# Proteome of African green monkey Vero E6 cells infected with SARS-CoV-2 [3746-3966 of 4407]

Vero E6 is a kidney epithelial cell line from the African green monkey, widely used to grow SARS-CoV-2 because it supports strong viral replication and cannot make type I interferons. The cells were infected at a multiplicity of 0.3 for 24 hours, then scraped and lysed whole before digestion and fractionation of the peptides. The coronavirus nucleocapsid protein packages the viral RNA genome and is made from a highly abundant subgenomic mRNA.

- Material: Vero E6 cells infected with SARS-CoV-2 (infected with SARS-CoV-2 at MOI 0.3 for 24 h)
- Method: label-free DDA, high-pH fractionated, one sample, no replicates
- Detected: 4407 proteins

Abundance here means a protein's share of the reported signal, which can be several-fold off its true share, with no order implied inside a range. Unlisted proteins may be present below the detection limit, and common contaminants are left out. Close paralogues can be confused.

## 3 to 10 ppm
- A0A0D9QV23, Methyltransferase-like protein
- A0A0D9R7N4, SMC_N domain-containing protein
- A0A0D9RGD7, Ribosomal protein L7 like 1
- A0A0D9RYP5, CCZ1/INTU/HSP4 first Longin domain-containing protein
- A0A0D9RYW0, GPALPP motifs-containing protein 1
- A0A0D9S0F4, RING-type domain-containing protein
- A0A0D9SDN0, Coiled-coil domain containing 71
- A0A0D9SDN7, Ring finger protein 113B
- ABT1, Activator of basal transcription 1
- ACBD6, Acyl-CoA binding domain containing 6
- ACTR10, Actin related protein 10
- ADAP1, ArfGAP with dual PH domains 1
- AFF4, AF4/FMR2 family member 4
- AKAP13, A-kinase anchoring protein 13
- AKAP9, A-kinase anchoring protein 9
- ANAPC10, Anaphase-promoting complex subunit 10
- ARHGEF12, Rho guanine nucleotide exchange factor 12
- ASAP1, ArfGAP with SH3 domain, ankyrin repeat and PH domain 1
- AUH, AU RNA binding methylglutaconyl-CoA hydratase
- BBS1, BBS1 domain-containing protein
- BCAP29, B cell receptor associated protein 29
- BCKDHB, Branched chain keto acid dehydrogenase E1 subunit beta
- BMI1, RING-type domain-containing protein
- BMP2K, BMP2 inducible kinase
- C18orf25, Chromosome 18 open reading frame 25
- C1GALT1, Glycoprotein-N-acetylgalactosamine 3-beta-galactosyltransferase 1
- CCDC86, Coiled-coil domain containing 86
- CDC27, Cell division cycle 27
- CDK12, Cyclin dependent kinase 12
- CDK4, Cyclin dependent kinase 4
- CDK5RAP3, CDK5 regulatory subunit associated protein 3
- CEP131, Centrosomal protein 131
- CEP41, Centrosomal protein 41
- CFAP298, Cilia and flagella associated protein 298
- CFAP36, Cilia and flagella associated protein 36
- CHAF1A, Chromatin assembly factor 1 subunit A
- CHKB, Choline kinase beta
- CIAO1, Probable cytosolic iron-sulfur protein assembly protein CIAO1
- CNNM3, Cyclin and CBS domain divalent metal cation transport mediator 3
- COA7, Cytochrome c oxidase assembly factor 7 (putative)
- COLEC12, Collectin subfamily member 12
- CPNE8, Copine 8
- CREBBP, CREB binding protein
- CRYL1, Crystallin lambda 1
- CTDSPL2, CTD small phosphatase like 2
- CTSH, Cathepsin H
- DAXX, Death domain-associated protein 6
- DCAKD, Dephospho-CoA kinase domain containing
- DCBLD2, Discoidin, CUB and LCCL domain containing 2
- DDA1, DET1 and DDB1 associated 1
- DDX55, RNA helicase
- DENND6A, DENN domain containing 6A
- DHRS7, Dehydrogenase/reductase 7
- DHX35, DEAH-box helicase 35
- DMXL2, Dmx like 2
- EDC3, Enhancer of mRNA decapping 3
- EEF2K, Eukaryotic elongation factor 2 kinase
- ENGASE, Endo-beta-N-acetylglucosaminidase
- EPB41L4A, Erythrocyte membrane protein band 4.1 like 4A
- EVI5L, Ecotropic viral integration site 5 like
- EXOSC5, Exosome component 5
- EYA3, Eyes absent homolog
- FAM120B, Family with sequence similarity 120B
- FAM207A, Family with sequence similarity 207 member A
- FASTKD2, FAST kinase domains 2
- FMO1, Dimethylaniline monooxygenase
- FNDC3A, Fibronectin type III domain containing 3A
- FNDC3B, Fibronectin type III domain containing 3B
- FOXK2, Forkhead box K2
- GAB1, GRB2 associated binding protein 1
- GET1, Guided entry of tail-anchored proteins factor 1
- GKAP1, G kinase anchoring protein 1
- GLRX5, Glutaredoxin 5
- GPAT4, Glycerol-3-phosphate acyltransferase 4
- GPATCH1, G-patch domain containing 1
- GPD1, Glycerol-3-phosphate dehydrogenase
- GPD1L, Glycerol-3-phosphate dehydrogenase
- GPKOW, G-patch domain and KOW motifs
- GTPBP10, GTP binding protein 10
- GULP1, GULP PTB domain containing engulfment adaptor 1
- GYS1, Glycogen [starch] synthase
- HEATR3, HEAT repeat containing 3
- HNRNPLL, Heterogeneous nuclear ribonucleoprotein L like
- HOOK2, Hook microtubule tethering protein 2
- IBA57, Iron-sulfur cluster assembly factor IBA57
- INTS13, Integrator complex subunit 13
- IRAK4, Interleukin 1 receptor associated kinase 4
- IRF9, Interferon regulatory factor 9
- KIF15, Kinesin family member 15
- KLC3, Kinesin light chain 3
- KRAS, KRAS proto-oncogene, GTPase
- LARP4, La ribonucleoprotein domain family member 4
- LGALSL, Galectin
- LHPP, Phospholysine phosphohistidine inorganic pyrophosphate phosphatase
- LIMCH1, LIM and calponin homology domains 1
- LPCAT1, Lysophosphatidylcholine acyltransferase 1
- LRCH4, Leucine rich repeats and calponin homology domain containing 4
- LRRC20, Leucine rich repeat containing 20
- LZTFL1, Leucine zipper transcription factor like 1
- MAGI1, Membrane associated guanylate kinase, WW and PDZ domain containing 1
- MANEA, Mannosidase endo-alpha
- MAP3K2, Mitogen-activated protein kinase kinase kinase 2
- MBD1, Methyl-CpG binding domain protein 1
- METTL14, Methyltransferase like 14
- MGAT1, Mannosyl (alpha-1,3-)-glycoprotein beta-1,2-N-acetylglucosaminyltransferase
- MORC2, MORC family CW-type zinc finger 2
- MORC3, MORC family CW-type zinc finger 3
- MRPL50, Mitochondrial ribosomal protein L50
- MRPL55, Mitochondrial ribosomal protein L55
- MSH3, DNA mismatch repair protein
- MSRB3, Peptide-methionine (R)-S-oxide reductase
- MTFMT, Mitochondrial methionyl-tRNA formyltransferase
- MYCBP2, MYC binding protein 2
- NDUFS4, NADH:ubiquinone oxidoreductase subunit S4
- NEK7, NIMA related kinase 7
- NUDCD3, NudC domain containing 3
- NUDT16L1, Nudix hydrolase 16 like 1
- NUMB, NUMB endocytic adaptor protein
- NUP37, Nucleoporin 37
- OMA1, OMA1 zinc metallopeptidase
- ORC3, Origin recognition complex subunit 3
- PALM2-AKAP2, PALM2-AKAP2 fusion
- PAN2, PAN2-PAN3 deadenylation complex catalytic subunit PAN2
- PAOX, Amino_oxidase domain-containing protein
- PAPSS2, 3-phosphoadenosine 5-phosphosulfate synthase 2
- PATJ, PATJ crumbs cell polarity complex component
- PBRM1, Polybromo 1
- PDPK1, 3-phosphoinositide dependent protein kinase 1
- PEX1, Peroxisomal biogenesis factor 1
- PHRF1, PHD and ring finger domains 1
- PIK3R4, Phosphoinositide-3-kinase regulatory subunit 4
- PLOD2, Procollagen-lysine,2-oxoglutarate 5-dioxygenase 2
- POFUT2, Protein O-fucosyltransferase 2
- POLB, DNA polymerase
- PPP1R11, Protein phosphatase 1 regulatory inhibitor subunit 11
- PPP1R9A, Protein phosphatase 1 regulatory subunit 9A
- PPP2R5A, Serine/threonine-protein phosphatase 2A 56 kDa regulatory subunit
- PRMT3, Protein arginine methyltransferase 3
- PRPF40B, Pre-mRNA processing factor 40 homolog B
- PSMC3IP, PSMC3 interacting protein
- PSMG2, Proteasome assembly chaperone 2
- RAB23, RAB23, member RAS oncogene family
- RABAC1, PRA1 family protein
- RALGAPA1, Ral GTPase activating protein catalytic alpha subunit 1
- RASA2, RAS p21 protein activator 2
- RBM45, RNA binding motif protein 45
- RCOR1, REST corepressor 1
- RGS10, Regulator of G protein signaling 10
- RIF1, Replication timing regulatory factor 1
- RMND1, Required for meiotic nuclear division 1 homolog
- RMND5A, Required for meiotic nuclear division 5 homolog A
- RNF2, Ring finger protein 2
- RNF214, Ring finger protein 214
- RRAGC, Ras related GTP binding C
- RREB1, Ras responsive element binding protein 1
- RRP7A, Ribosomal RNA processing 7 homolog A
- SAP30BP, SAP30 binding protein
- SBF1, SET binding factor 1
- SCAF11, SR-related CTD associated factor 11
- SCAF8, SR-related CTD associated factor 8
- SEC24A, SEC24 homolog A, COPII coat complex component
- SFXN5, Sidoreflexin
- SIPA1, Signal-induced proliferation-associated 1
- SIRT3, NAD-dependent protein deacetylase
- SLAIN2, SLAIN motif family member 2
- SLC25A30, Solute carrier family 25 member 30
- SLC35F6, Solute carrier family 35 member F6
- SLC39A10, Solute carrier family 39 member 10
- SLC44A1, Solute carrier family 44 member 1
- SMPD2, Sphingomyelin phosphodiesterase 2
- SMPD3, Sphingomyelin phosphodiesterase 3
- SMYD4, SET and MYND domain containing 4
- SNX17, Sorting nexin 17
- SOS1, SOS Ras/Rac guanine nucleotide exchange factor 1
- SPTY2D1, SPT2 chromatin protein domain containing 1
- SRFBP1, Serum response factor binding protein 1
- SRI, Sorcin
- SRSF10, Serine and arginine rich splicing factor 10
- STARD13, StAR related lipid transfer domain containing 13
- STK4, Serine/threonine-protein kinase 4
- TAF4, TATA-box binding protein associated factor 4
- TBC1D15, TBC1 domain family member 15
- TBC1D8B, TBC1 domain family member 8B
- TFCP2, Transcription factor CP2
- TGFB1, Transforming growth factor beta-1 proprotein
- TMEM102, Transmembrane protein 102
- TNPO2, Transportin 2
- TOE1, Target of EGR1, exonuclease
- TOX4, TOX high mobility group box family member 4
- TRIM24, Tripartite motif containing 24
- TRIM26, Tripartite motif containing 26
- TRIO, Trio Rho guanine nucleotide exchange factor
- TRPS1, Transcriptional repressor GATA binding 1
- TTL, Tubulin tyrosine ligase
- TUBGCP4, Gamma-tubulin complex component
- UBAC1, UBA domain containing 1
- UBAP1, Ubiquitin associated protein 1
- UBE3A, Ubiquitin-protein ligase E3A
- UBE4A, Ubiquitination factor E4A
- UCK2, Uridine-cytidine kinase
- UCKL1, Uridine-cytidine kinase
- UFSP2, UFM1 specific peptidase 2
- URB1, URB1 ribosome biogenesis homolog
- USE1, Unconventional SNARE in the ER 1
- VIRMA, Vir like m6A methyltransferase associated
- VPS26B, VPS26, retromer complex component B
- VPS33A, Vacuolar protein sorting-associated protein 33A
- VPS41, Vacuolar protein sorting-associated protein 41 homolog
- WDR11, WD repeat domain 11
- WDR35, WD repeat-containing protein 35
- WDR59, WD repeat domain 59
- WDR6, WD repeat domain 6
- WRNIP1, WRN helicase interacting protein 1
- ZC3HC1, Zinc finger C3HC-type containing 1
- ZCCHC17, Zinc finger CCHC-type containing 17
- ZFP36L2, ZFP36 ring finger protein like 2
- ZKSCAN1, Zinc finger with KRAB and SCAN domains 1
- ZNF22, Zinc finger protein 22
- ZNF318, Zinc finger protein 318
- ZNF362, Zinc finger protein 362
- ZNF800, Zinc finger protein 800